## Plasma amino acids in Colombian women with luminal B breast cancer compared with cancer-free women

This comparison uses plasma from newly diagnosed, untreated Colombian women with luminal B breast cancer and from women without breast cancer on imaging. Luminal B tumours are hormone-receptor positive but more proliferative than luminal A, and some are HER2 positive. Amino acids were quantified by targeted LC-MS/MS.

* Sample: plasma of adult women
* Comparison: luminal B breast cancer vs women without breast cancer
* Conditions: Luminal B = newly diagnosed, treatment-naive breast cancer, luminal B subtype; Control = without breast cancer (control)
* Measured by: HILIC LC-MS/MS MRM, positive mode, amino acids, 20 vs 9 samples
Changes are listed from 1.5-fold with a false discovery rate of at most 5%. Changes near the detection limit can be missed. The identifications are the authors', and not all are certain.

Of 18 compounds compared, none was higher and 3 lower in “Luminal B” than in “Control”.

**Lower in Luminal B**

| metabolite | fold |
| --- | --- |
| Glutamic acid | 1.9× |
| Alanine | 1.6× |
| Sarcosine | 1.6× |

Glutamic acid, alanine and sarcosine are all lower in the patients. Alanine and glutamate are closely linked through transamination. The control women are few and were not matched for age or body mass, both of which influence plasma amino acids.